**POP5 Ribonuclease P/MRP protein subunit POP5, Saccharomyces cerevisiae**

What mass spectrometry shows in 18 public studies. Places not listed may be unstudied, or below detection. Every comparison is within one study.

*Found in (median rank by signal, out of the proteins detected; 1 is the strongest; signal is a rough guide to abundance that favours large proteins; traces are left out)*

• cultured cells; rank 2000 of 3900 (15 studies, middle half 1500 to 2600)

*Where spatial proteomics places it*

• nucleus; yeast cells

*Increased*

• Saccharomyces cerevisiae cells | 2 h recovery vs YPE growth, wild type | 1.7x (n=3)

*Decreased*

• wild-type Saccharomyces cerevisiae cells grown in SCD medium | tunicamycin (4 h) vs untreated, in rpn4 deletion cells | 1.7x (n=4)

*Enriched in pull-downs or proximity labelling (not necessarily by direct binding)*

• anti-FLAG pull-downs from Saccharomyces cerevisiae cells | FLAG-tagged Jlp2 pull-down vs HA-tagged Jlp2 control | 15x (n=4)